Proteome of mitochondria enriched from uninfected cultured human cells [1-254 of 1274]

Mitochondria were enriched from uninfected cultured human cells and their proteins identified by label-free mass spectrometry. This fraction is the baseline for studying how Toxoplasma gondii infection remodels the host outer mitochondrial membrane.

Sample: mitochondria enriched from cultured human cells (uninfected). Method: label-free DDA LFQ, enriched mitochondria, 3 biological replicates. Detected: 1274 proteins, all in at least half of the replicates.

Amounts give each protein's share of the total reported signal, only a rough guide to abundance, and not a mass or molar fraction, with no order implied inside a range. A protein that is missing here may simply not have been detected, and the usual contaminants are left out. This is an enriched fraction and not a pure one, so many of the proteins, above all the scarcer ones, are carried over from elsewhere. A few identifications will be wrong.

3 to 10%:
gene	protein name	usual location
HSPD1	60 kDa heat shock protein, mitochondrial	mitochondrion

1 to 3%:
gene name	protein name	usual location
ATAD3A	ATPase family AAA domain-containing protein 3A	mitochondrion
ATP5F1A	ATP synthase F(1) complex subunit alpha, mitochondrial	mitochondrion and cell membrane
ATP5F1B	ATP synthase F(1) complex subunit beta, mitochondrial	mitochondrion
HSPA9	Stress-70 protein, mitochondrial	mitochondrion and nucleus
IMMT	MICOS complex subunit MIC60	mitochondrion
PHB1	Prohibitin 1	mitochondrion and nucleus
PHB2	Prohibitin-2	mitochondrion and cytoplasm
SLC25A5	ADP/ATP translocase 2	mitochondrion and membrane
SLC25A6	ADP/ATP translocase 3	mitochondrion and membrane
VDAC1	Non-selective voltage-gated ion channel VDAC1	mitochondrion and cell membrane
VDAC2	Non-selective voltage-gated ion channel VDAC2	mitochondrion and membrane

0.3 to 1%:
symbol	name	usual location
AGK	Acylglycerol kinase, mitochondrial	mitochondrion
ALDH18A1	Delta-1-pyrroline-5-carboxylate synthase	mitochondrion
ATP5F1C	ATP synthase F(1) complex subunit gamma, mitochondrial	mitochondrion
ATP5ME	ATP synthase F(0) complex subunit e, mitochondrial	mitochondrion
ATP5PB	ATP synthase peripheral stalk subunit b, mitochondrial	mitochondrion
ATP5PD	ATP synthase peripheral stalk subunit d, mitochondrial	mitochondrion
ATP5PO	ATP synthase peripheral stalk subunit OSCP, mitochondrial	mitochondrion
B4DLN1	Mitochondrial dicarboxylate carrier	
CHCHD3	MICOS complex subunit MIC19	mitochondrion and cytoplasm
COX4I1	Cytochrome c oxidase subunit 4 isoform 1, mitochondrial	mitochondrion
COX5A	Cytochrome c oxidase subunit 5A, mitochondrial	mitochondrion
COX5B	Cytochrome c oxidase subunit 5B, mitochondrial	mitochondrion
COX6B1	Cytochrome c oxidase subunit 6B1	mitochondrion
COX6C	Cytochrome c oxidase subunit 6C	mitochondrion
DDX3X	ATP-dependent RNA helicase DDX3X	cell membrane and nucleus
H1-2	Histone H1.2	nucleus and chromosome
H2AX	Histone H2AX	nucleus and chromosome
H2BC4	Histone H2B type 1-C/E/F/G/I	nucleus and chromosome
H3C15	Histone H3.2	nucleus and chromosome
H4C1	Histone H4	nucleus and chromosome
HADHA	Trifunctional enzyme subunit alpha, mitochondrial	mitochondrion
HADHB	Trifunctional enzyme subunit beta, mitochondrial	mitochondrion and endoplasmic reticulum
HSPA5	Endoplasmic reticulum chaperone BiP	endoplasmic reticulum and melanosome
HSPA8	Heat shock cognate 71 kDa protein	cytoplasm and melanosome
HSPE1	10 kDa heat shock protein, mitochondrial	mitochondrion
LRPPRC	Leucine-rich PPR motif-containing protein, mitochondrial	mitochondrion and nucleus
MDH2	Malate dehydrogenase, mitochondrial	mitochondrion
NDUFB10	NADH dehydrogenase [ubiquinone] 1 beta subcomplex subunit 10	mitochondrion
PARP1	Poly [ADP-ribose] polymerase 1	chromosome and nucleus
PGAM5	Serine/threonine-protein phosphatase PGAM5, mitochondrial	mitochondrion
PHF6	PHD finger protein 6	nucleus and nucleolus
RPL23	Large ribosomal subunit protein uL14	cytoplasm
RPL38	Large ribosomal subunit protein eL38	cytoplasm
RPS7	Small ribosomal subunit protein eS7	cytoplasm and cytoskeleton
SFXN1	Sideroflexin-1	mitochondrion
SSBP1	Single-stranded DNA-binding protein, mitochondrial	mitochondrion
STOML2	Stomatin-like protein 2, mitochondrial	cell membrane and mitochondrion
TFAM	Transcription factor A, mitochondrial	mitochondrion
TMA16	Translation machinery-associated protein 16	nucleus
TOMM70	Mitochondrial import receptor subunit TOM70	mitochondrion
TRAP1	Heat shock protein 75 kDa, mitochondrial	mitochondrion
TRMT10C	tRNA methyltransferase 10 homolog C	mitochondrion
TUFM	Elongation factor Tu, mitochondrial	mitochondrion
UQCRB	Cytochrome b-c1 complex subunit 7	mitochondrion
UQCRC1	Cytochrome b-c1 complex subunit 1, mitochondrial	mitochondrion
UQCRC2	Cytochrome b-c1 complex subunit 2, mitochondrial	mitochondrion
VDAC3	Non-selective voltage-gated ion channel VDAC3	mitochondrion and membrane
VIM	Vimentin	cytoplasm and cytoskeleton

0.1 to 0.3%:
symbol	description	usual location
ACAT1	Acetyl-CoA acetyltransferase, mitochondrial	mitochondrion
ACTG1	Actin, cytoplasmic 2	cytoplasm and cytoskeleton
AFG3L2	Mitochondrial inner membrane m-AAA protease component AFG3L2	mitochondrion
AIFM1	Apoptosis-inducing factor 1, mitochondrial	mitochondrion and cytoplasm
AK2	Adenylate kinase 2, mitochondrial	mitochondrion
AKAP1	A-kinase anchor protein 1, mitochondrial	mitochondrion
ATAD1	Outer mitochondrial transmembrane helix translocase	mitochondrion and peroxisome
ATAD3B	ATPase family AAA domain-containing protein 3B	mitochondrion
ATP5F1D	ATP synthase F(1) complex subunit delta, mitochondrial	mitochondrion
ATP5MG	ATP synthase F(0) complex subunit g, mitochondrial	mitochondrion
ATP5MK	ATP synthase F(0) complex subunit k, mitochondrial	mitochondrion
ATP5PF	ATP synthase peripheral stalk subunit F6, mitochondrial	mitochondrion
C1QBP	Complement component 1 Q subcomponent-binding protein, mitochondrial	mitochondrion and nucleus
CANX	Calnexin	endoplasmic reticulum and mitochondrion
CCDC124	Coiled-coil domain-containing protein 124	cytoplasm and cytoskeleton
CHCHD2/CHCHD2P9	Coiled-coil-helix-coiled-coil-helix domain-containing protein 2	nucleus and mitochondrion
CKAP4	Cytoskeleton-associated protein 4	endoplasmic reticulum and cell membrane
CLPB	Mitochondrial disaggregase	mitochondrion
COA3	Cytochrome c oxidase assembly factor 3 homolog, mitochondrial	mitochondrion
COX6A1	Cytochrome c oxidase subunit 6A1, mitochondrial	mitochondrion
COX7C	Cytochrome c oxidase subunit 7C, mitochondrial	mitochondrion
CYC1	Cytochrome c1, heme protein, mitochondrial	mitochondrion
CYCS	Cytochrome c	mitochondrion
DDX5	Probable ATP-dependent RNA helicase DDX5	nucleus and nucleolus
DHX30	ATP-dependent RNA helicase DHX30	cytoplasm and mitochondrion
DLD	Dihydrolipoyl dehydrogenase, mitochondrial	mitochondrion and nucleus
DNAJC11	DnaJ homolog subfamily C member 11	mitochondrion
ECHS1	Enoyl-CoA hydratase, mitochondrial	mitochondrion
ETFA	Electron transfer flavoprotein subunit alpha, mitochondrial	mitochondrion
FRG1	Protein FRG1	nucleus and cajal body
GLUD1/GLUD2	Glutamate dehydrogenase 1, mitochondrial	mitochondrion and endoplasmic reticulum
GOT2	Aspartate aminotransferase, mitochondrial	mitochondrion and cell membrane
GPD2	Glycerol-3-phosphate dehydrogenase, mitochondrial	mitochondrion
GRPEL1	GrpE protein homolog 1, mitochondrial	mitochondrion
HCCS	Holocytochrome c-type synthase	mitochondrion and membrane
HIGD1A	HIG1 domain family member 1A, mitochondrial	mitochondrion
HNRNPA1/HNRNPA1L3	Heterogeneous nuclear ribonucleoprotein A1	nucleus and cytoplasm
HNRNPA2B1	Heterogeneous nuclear ribonucleoproteins A2/B1	nucleus and nucleoplasm
HSD17B10	3-hydroxyacyl-CoA dehydrogenase type-2	mitochondrion
HSP90B1	Endoplasmin	endoplasmic reticulum and sarcoplasmic reticulum lumen
HSPA1B/HSPA1A	Heat shock 70 kDa protein 1B	cytoplasm and cytoskeleton
LETM1	Mitochondrial proton/calcium exchanger protein	mitochondrion
LRRC59	Leucine-rich repeat-containing protein 59	microsome membrane and endoplasmic reticulum
MICOS13	MICOS complex subunit MIC13	mitochondrion
MPG	DNA-3-methyladenine glycosylase	cytoplasm and mitochondrion
MRPL11	Large ribosomal subunit protein uL11m	mitochondrion
MRPL13	Large ribosomal subunit protein uL13m	mitochondrion
MRPL14	Large ribosomal subunit protein uL14m	mitochondrion
MRPL15	Large ribosomal subunit protein uL15m	mitochondrion
MRPL16	Large ribosomal subunit protein uL16m	mitochondrion
MRPL17	Large ribosomal subunit protein bL17m	mitochondrion
MRPL3	Large ribosomal subunit protein uL3m	mitochondrion
MRPL39	Large ribosomal subunit protein mL39	mitochondrion
MRPL40	Large ribosomal subunit protein mL40	mitochondrion
MRPL43	Large ribosomal subunit protein mL43	mitochondrion
MRPL45	Large ribosomal subunit protein mL45	mitochondrion
MRPL46	Large ribosomal subunit protein mL46	mitochondrion
MRPL55	Large ribosomal subunit protein mL55	mitochondrion
MRPS16	Small ribosomal subunit protein bS16m	mitochondrion
MRPS22	Small ribosomal subunit protein mS22	mitochondrion
MRPS23	Small ribosomal subunit protein mS23	mitochondrion
MRPS31	Small ribosomal subunit protein mS31	mitochondrion
MRPS34	Small ribosomal subunit protein mS34	mitochondrion
MRPS7	Small ribosomal subunit protein uS7m	mitochondrion
MRPS9	Small ribosomal subunit protein uS9m	mitochondrion
MT-ATP8	ATP synthase F(0) complex subunit 8	mitochondrion
MTCH2	Mitochondrial carrier homolog 2	mitochondrion
MTHFD1L	Monofunctional C1-tetrahydrofolate synthase, mitochondrial	mitochondrion
NDUFA10	NADH dehydrogenase [ubiquinone] 1 alpha subcomplex subunit 10, mitochondrial	mitochondrion
NDUFA12	NADH dehydrogenase [ubiquinone] 1 alpha subcomplex subunit 12	mitochondrion
NDUFA4	Cytochrome c oxidase subunit NDUFA4	mitochondrion
NDUFA5	NADH dehydrogenase [ubiquinone] 1 alpha subcomplex subunit 5	mitochondrion
NDUFA6	NADH dehydrogenase [ubiquinone] 1 alpha subcomplex subunit 6	mitochondrion
NDUFA7	NADH dehydrogenase [ubiquinone] 1 alpha subcomplex subunit 7	mitochondrion
NDUFA8	NADH dehydrogenase [ubiquinone] 1 alpha subcomplex subunit 8	mitochondrion
NDUFAF2	NADH dehydrogenase [ubiquinone] 1 alpha subcomplex assembly factor 2	mitochondrion
NDUFB6	NADH dehydrogenase [ubiquinone] 1 beta subcomplex subunit 6	mitochondrion
NDUFB9	NADH dehydrogenase [ubiquinone] 1 beta subcomplex subunit 9	mitochondrion
NDUFS1	NADH-ubiquinone oxidoreductase 75 kDa subunit, mitochondrial	mitochondrion
NDUFS2	NADH dehydrogenase [ubiquinone] iron-sulfur protein 2, mitochondrial	mitochondrion
NDUFS3	NADH dehydrogenase [ubiquinone] iron-sulfur protein 3, mitochondrial	mitochondrion
NDUFS5	NADH dehydrogenase [ubiquinone] iron-sulfur protein 5	mitochondrion
NDUFV1	NADH dehydrogenase [ubiquinone] flavoprotein 1, mitochondrial	mitochondrion
NME2	Nucleoside diphosphate kinase B	cytoplasm and cell projection
NNT	NAD(P) transhydrogenase, mitochondrial	mitochondrion
OAT	Ornithine aminotransferase, mitochondrial	mitochondrion
OCIAD1	OCIA domain-containing protein 1	endosome
OPA1	Dynamin-like GTPase OPA1, mitochondrial	
PABPC1	Polyadenylate-binding protein 1	cytoplasm and stress granule
PDHB	Pyruvate dehydrogenase E1 component subunit beta, mitochondrial	mitochondrion
PES1	Pescadillo homolog	nucleus and nucleolus
PGRMC1	Membrane-associated progesterone receptor component 1	microsome membrane and smooth endoplasmic reticulum membrane
PPIF	Peptidyl-prolyl cis-trans isomerase F, mitochondrial	mitochondrion
PYCR1	Pyrroline-5-carboxylate reductase 1, mitochondrial	mitochondrion
PYCR2	Pyrroline-5-carboxylate reductase 2	cytoplasm and mitochondrion
RPL10	Large ribosomal subunit protein uL16	cytoplasm
RPL11	Large ribosomal subunit protein uL5	nucleus and nucleolus
RPL17	Large ribosomal subunit protein uL22	cytoplasm
RPL18A	Large ribosomal subunit protein eL20	cytoplasm
RPL22	Large ribosomal subunit protein eL22	cytoplasm
RPL27	Large ribosomal subunit protein eL27	cytoplasm and cytosol
RPL3	Large ribosomal subunit protein uL3	nucleus and nucleolus
RPL30	Large ribosomal subunit protein eL30	cytoplasm
RPL4	Large ribosomal subunit protein uL4	cytoplasm
RPL6	Large ribosomal subunit protein eL6	cytoplasm and cytosol
RPL7	Large ribosomal subunit protein uL30	cytoplasm
RPL7A	Large ribosomal subunit protein eL8	cytoplasm
RPL8	Large ribosomal subunit protein uL2	cytoplasm
RPL9	Large ribosomal subunit protein uL6	cytoplasm
RPN1	Dolichyl-diphosphooligosaccharide--protein glycosyltransferase subunit 1	endoplasmic reticulum and melanosome
RPS10	Small ribosomal subunit protein eS10	cytoplasm and nucleus
RPS11	Small ribosomal subunit protein uS17	cytoplasm and nucleus
RPS13	Small ribosomal subunit protein uS15	cytoplasm and nucleus
RPS14	Small ribosomal subunit protein uS11	cytoplasm and nucleus
RPS16	Small ribosomal subunit protein uS9	cytoplasm and nucleus
RPS17	Small ribosomal subunit protein eS17	cytoplasm and nucleus
RPS18	Small ribosomal subunit protein uS13	cytoplasm
RPS19	Small ribosomal subunit protein eS19	cytoplasm and nucleus
RPS20	Small ribosomal subunit protein uS10	cytoplasm
RPS25	Small ribosomal subunit protein eS25	cytoplasm
RPS27	Small ribosomal subunit protein eS27	cytoplasm and nucleus
RPS3	Small ribosomal subunit protein uS3	cytoplasm and nucleus
RPS3A	Small ribosomal subunit protein eS1	cytoplasm and nucleus
RPS4X	Small ribosomal subunit protein eS4, X isoform	cytoplasm and nucleus
RPS5	Small ribosomal subunit protein uS7	cytoplasm and nucleus
RPS6	Small ribosomal subunit protein eS6	cytoplasm and nucleus
RPS8	Small ribosomal subunit protein eS8	cytoplasm and membrane
RRBP1	Ribosome-binding protein 1	endoplasmic reticulum
SDHA	Succinate dehydrogenase [ubiquinone] flavoprotein subunit, mitochondrial	mitochondrion
SDHB	Succinate dehydrogenase [ubiquinone] iron-sulfur subunit, mitochondrial	mitochondrion
SHMT2	Serine hydroxymethyltransferase, mitochondrial	mitochondrion and cytoplasm
SLC25A11	Mitochondrial 2-oxoglutarate/malate carrier protein	mitochondrion
SLC25A13	Electrogenic aspartate/glutamate antiporter SLC25A13, mitochondrial	mitochondrion
SLC25A24	Mitochondrial adenyl nucleotide antiporter SLC25A24	mitochondrion
SLC25A3	Solute carrier family 25 member 3	mitochondrion
SLIRP	SRA stem-loop-interacting RNA-binding protein, mitochondrial	mitochondrion and nucleus
SRP14	Signal recognition particle 14 kDa protein	cytoplasm
SRP9	Signal recognition particle 9 kDa protein	cytoplasm
TIMM44	Mitochondrial import inner membrane translocase subunit TIM44	mitochondrion
TIMM50	Mitochondrial import inner membrane translocase subunit TIM50	mitochondrion and nucleus
TOMM20	Mitochondrial import receptor subunit TOM20 homolog	mitochondrion
TOMM22	Mitochondrial import receptor subunit TOM22 homolog	mitochondrion
TOMM40	Mitochondrial import receptor subunit TOM40 homolog	mitochondrion
TOMM5	Mitochondrial import receptor subunit TOM5 homolog	mitochondrion
TOMM6	Mitochondrial import receptor subunit TOM6 homolog	mitochondrion
UQCRFS1/UQCRFS1P1	Cytochrome b-c1 complex subunit Rieske, mitochondrial	mitochondrion
UQCRH	Cytochrome b-c1 complex subunit 6, mitochondrial	mitochondrion
UQCRQ	Cytochrome b-c1 complex subunit 8	mitochondrion
YME1L1	ATP-dependent zinc metalloprotease YME1L1	mitochondrion

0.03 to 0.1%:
symbol	protein name	usual location
ACADM	Medium-chain specific acyl-CoA dehydrogenase, mitochondrial	mitochondrion
APOOL	MICOS complex subunit MIC27	mitochondrion
CORO7-PAM16	Coronin	
COX7A2	Cytochrome c oxidase subunit 7A2, mitochondrial	mitochondrion
DAP3	Small ribosomal subunit protein mS29	mitochondrion
DNAJA1	DnaJ homolog subfamily A member 1	membrane and cytoplasm
DNAJA3	DnaJ homolog subfamily A member 3, mitochondrial	mitochondrion and cytoplasm
ERAL1	GTPase Era, mitochondrial	mitochondrion
ETFB	Electron transfer flavoprotein subunit beta	mitochondrion
FAM162A	Protein FAM162A	mitochondrion
GRSF1	G-rich sequence factor 1	mitochondrion and cytoplasm
H2BC21	Histone H2B type 2-E	nucleus and chromosome
HAX1	HCLS1-associated protein X-1	mitochondrion and endoplasmic reticulum
HK1	Hexokinase-1	mitochondrion and cytoplasm
IDH3A	Isocitrate dehydrogenase [NAD] subunit alpha, mitochondrial	mitochondrion
IDH3B	Isocitrate dehydrogenase [NAD] subunit beta, mitochondrial	mitochondrion
IGF2BP1	Insulin-like growth factor 2 mRNA-binding protein 1	nucleus and cytoplasm
MRM3	rRNA methyltransferase 3, mitochondrial	mitochondrion
MRPL2	Large ribosomal subunit protein uL2m	mitochondrion
MRPL22	Large ribosomal subunit protein uL22m	mitochondrion
MRPS11	Small ribosomal subunit protein uS11m	mitochondrion
MRPS15	Small ribosomal subunit protein uS15m	mitochondrion
MRPS17	Small ribosomal subunit protein uS17m	mitochondrion
MTHFD2	Bifunctional methylenetetrahydrofolate dehydrogenase/cyclohydrolase, mitochondrial	mitochondrion
MTX2	Metaxin-2	mitochondrion
NDUFA13	NADH dehydrogenase [ubiquinone] 1 alpha subcomplex subunit 13	mitochondrion and nucleus
NDUFA2	NADH dehydrogenase [ubiquinone] 1 alpha subcomplex subunit 2	mitochondrion
NDUFA3	NADH dehydrogenase [ubiquinone] 1 alpha subcomplex subunit 3	mitochondrion
NDUFAF4	NADH dehydrogenase [ubiquinone] 1 alpha subcomplex assembly factor 4	mitochondrion and membrane
NDUFB1	NADH dehydrogenase [ubiquinone] 1 beta subcomplex subunit 1	mitochondrion
NDUFB4	NADH dehydrogenase [ubiquinone] 1 beta subcomplex subunit 4	mitochondrion
NDUFS7	NADH dehydrogenase [ubiquinone] iron-sulfur protein 7, mitochondrial	mitochondrion
NDUFS8	NADH dehydrogenase [ubiquinone] iron-sulfur protein 8, mitochondrial	mitochondrion
PRDX3	Thioredoxin-dependent peroxide reductase, mitochondrial	mitochondrion and cytoplasm
RPL13	Large ribosomal subunit protein eL13	cytoplasm
RPL14	Large ribosomal subunit protein eL14	cytoplasm
RPL21	Large ribosomal subunit protein eL21	cytoplasm and cytosol
RPL26	Large ribosomal subunit protein uL24	cytoplasm
RPL27A	Large ribosomal subunit protein uL15	cytoplasm
RPL31	Large ribosomal subunit protein eL31	cytoplasm
RPS2	Small ribosomal subunit protein uS5	cytoplasm and nucleus
RPS9	Small ribosomal subunit protein uS4	cytoplasm and nucleus
SAMM50	Sorting and assembly machinery component 50 homolog	mitochondrion and cytoplasm
SLC35A4	SLC35A4 upstream open reading frame protein	mitochondrion
TRMT112	Multifunctional methyltransferase subunit TRM112-like protein	nucleus and nucleoplasm

The top of the list is mitochondrial: HSPD1, the prohibitins, VDAC channels, ADP/ATP translocases, ATP synthase subunits and the MICOS protein MIC60. The outer-membrane import receptor TOM70 is also prominent. Histones, PARP1, PHF6 and cytosolic ribosomal proteins show that the preparation carries over some nuclear and cytosolic material.